SPAC4F10.18, Uncharacterized WD repeat-containing protein C4F10.18, Schizosaccharomyces pombe

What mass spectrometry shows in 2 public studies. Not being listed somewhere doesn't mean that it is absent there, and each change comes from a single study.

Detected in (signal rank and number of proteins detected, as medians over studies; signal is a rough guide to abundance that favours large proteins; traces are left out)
cultured cells; #1400 of 2300 (1 study)

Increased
phosphate-free medium for 12 h vs before starvation, in Schizosaccharomyces pombe whole-cell lysates: 1.3×
phosphate-free medium for 24 h vs before starvation, in Schizosaccharomyces pombe whole-cell lysates: 1.3×